== VIT_05s0077g00690 – Galactokinase in Vitis vinifera ==

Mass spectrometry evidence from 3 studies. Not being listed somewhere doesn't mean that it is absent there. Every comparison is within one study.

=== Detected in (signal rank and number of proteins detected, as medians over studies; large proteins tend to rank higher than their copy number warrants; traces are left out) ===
- berry mesocarp | no. 110 of 1400 (1 study)
- berry skin | no. 110 of 1000 (1 study)
- berry skin (Vitis vinifera with Vitis berlandieri with Vitis riparia) | no. 130 of 1000 (1 study)
- berry skin (Vitis vinifera with Vitis labrusca) | no. 130 of 820 (1 study)
- leaf | no. 380 of 2900 (1 study)
- leaf (Vitis vinifera with Grapevine red blotch virus) | no. 420 of 3000 (1 study)
- young leaf | no. 540 of 2400 (1 study)
- leaf petiole (Vitis vinifera with Grapevine red blotch virus) | no. 710 of 4000 (1 study)
- young leaf (Vitis vinifera with Grapevine red blotch virus) | no. 580 of 2400 (1 study)
- leaf petiole | no. 800 of 3900 (1 study)

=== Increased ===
- veraison vs pre-veraison [berry mesocarp of Niagara Rosada grapevine]: 1.6× (n=3)
- post-veraison vs pre-veraison [berry mesocarp of Niagara Rosada grapevine]: 1.7× (n=3)